Uncharacterized protein C63.14 (SPCC63.14) in Schizosaccharomyces pombe [Q9Y7U0]

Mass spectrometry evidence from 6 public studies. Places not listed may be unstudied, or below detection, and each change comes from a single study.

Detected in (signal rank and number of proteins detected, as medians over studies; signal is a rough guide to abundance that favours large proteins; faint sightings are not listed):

cultured cells [#790 of 2400 (4 studies, 580 to 1100)]

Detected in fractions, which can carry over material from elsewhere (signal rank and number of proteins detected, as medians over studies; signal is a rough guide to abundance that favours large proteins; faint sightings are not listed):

cultured cells, culture medium [#200 of 2800 (1 study)]

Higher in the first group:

Schizosaccharomyces pombe whole-cell lysates | phosphate-free medium for 4 h vs before starvation | 1.8x
Schizosaccharomyces pombe whole-cell lysates | phosphate-free medium for 8 h vs before starvation | 2.7x
Schizosaccharomyces pombe whole-cell lysates | phosphate-free medium for 12 h vs before starvation | 2.9x
Schizosaccharomyces pombe whole-cell lysates | phosphate-free medium for 24 h vs before starvation | 3.2x